Erucic acid

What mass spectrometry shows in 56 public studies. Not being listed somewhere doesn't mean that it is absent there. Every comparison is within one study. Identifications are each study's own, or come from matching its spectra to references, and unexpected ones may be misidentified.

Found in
blood plasma (Homo sapiens) — 7 studies
blood serum (Homo sapiens) — 7 studies
feces (Homo sapiens) — 3 studies
blood (Homo sapiens) — 2 studies
basal ganglia (Mus musculus) — 2 studies
cerebellum (Mus musculus) — 2 studies
cerebral cortex (Mus musculus) — 2 studies
hippocampus (Mus musculus) — 2 studies
hypothalamus (Mus musculus) — 2 studies
medulla (Mus musculus) — 2 studies
midbrain (Mus musculus) — 2 studies
olfactory bulb (Mus musculus) — 2 studies
pons (Mus musculus) — 2 studies
thalamus (Mus musculus) — 2 studies
kidney (Mus musculus) — 2 studies
feces (Mus musculus) — 2 studies
blood serum (Mus musculus) — 2 studies
blood plasma (Rattus norvegicus) — 2 studies
bulb (Allium sativum) — 1 study
whole animal (Caenorhabditis elegans) — 1 study
head (Drosophila melanogaster) — 1 study
fruit (Fragaria x ananassa) — 1 study
keratinocytes (Homo sapiens) — 1 study
sputum (Homo sapiens) — 1 study
pancreatic cyst fluid (Homo sapiens) — 1 study
BeWo cells (Homo sapiens) — 1 study
pluripotent stem cells (Homo sapiens) — 1 study
induced neurons (Homo sapiens) — 1 study
muscle (Homo sapiens) — 1 study
jejunum lumen (Homo sapiens) — 1 study
intestinal lumen (Homo sapiens) — 1 study
stool (Homo sapiens) — 1 study
urine (Homo sapiens) — 1 study
clear cell renal cell carcinoma (Homo sapiens) — 1 study
kidney (Homo sapiens) — 1 study
leaf (Lactuca sativa) — 1 study
fruit (Malus domestica) — 1 study
RAW264.7 cells (Mus musculus) — 1 study
NIH-3T3 cells (Mus musculus) — 1 study
glioblastoma neurospheres (Mus musculus) — 1 study
placenta (Mus musculus) — 1 study
small intestine contents (Mus musculus) — 1 study
intestinal organoids (Mus musculus) — 1 study
urine (Mus musculus) — 1 study
urine (Mus musculus with Clostridium sporogenes) — 1 study
blood plasma (Mus musculus) — 1 study
tumor-infiltrating neutrophils (Mus musculus) — 1 study
heart (Mus musculus) — 1 study
extraocular muscle (Mus musculus) — 1 study
cecal contents (Mus musculus) — 1 study
cecal contents (Mus musculus with Tritrichomonas musculis) — 1 study
cecum (Mus musculus) — 1 study
cecum (Mus musculus with Tritrichomonas musculis) — 1 study
blood serum (Mus musculus with Tritrichomonas musculis) — 1 study
CD8+ T cells (Mus musculus) — 1 study
leaf (Ocimum basilicum) — 1 study
fruit (Prunus armeniaca) — 1 study
amniotic fluid (Rattus norvegicus) — 1 study
liver (Rattus norvegicus) — 1 study
blood plasma (Tamiasciurus hudsonicus) — 1 study
feces (microbial community with Homo sapiens) — 1 study

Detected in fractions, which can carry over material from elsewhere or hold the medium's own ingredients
BeWo cells, culture medium (Homo sapiens) — 1 study

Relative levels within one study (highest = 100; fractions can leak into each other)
Mus musculus: pons 100, thalamus 91, midbrain 85, hypothalamus 72, down to olfactory bulb 36

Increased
immediately after race walk vs before race walk, in serum of male student race-walking athletes: 3.3-fold (n=19)
3 h recovery after race walk vs before race walk, in serum of male student race-walking athletes: 2.1-fold (n=19)
10 mM fructose (24 h) vs control, in mouse intestinal organoids cultured in IntestiCult medium: 1.6-fold (n=3)
high cholesterol/high fat diet vs normal diet, both wild type, in thioglycollate-elicited peritoneal macrophages of male mice: 1.6-fold (n=9)

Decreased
270 min into clamp vs baseline, in controls, in EDTA blood samples from adolescents: 3.3-fold (n=6)
270 min into clamp vs baseline, in PCOS, in EDTA blood samples from adolescents: 2.8-fold (n=18)
120 min after oral glucose load vs fasting, in PCOS, in EDTA blood samples from adolescents: 1.7-fold (n=13)
type 2 diabetes mellitus vs healthy control, in serum of adults: 1.8-fold (n=100)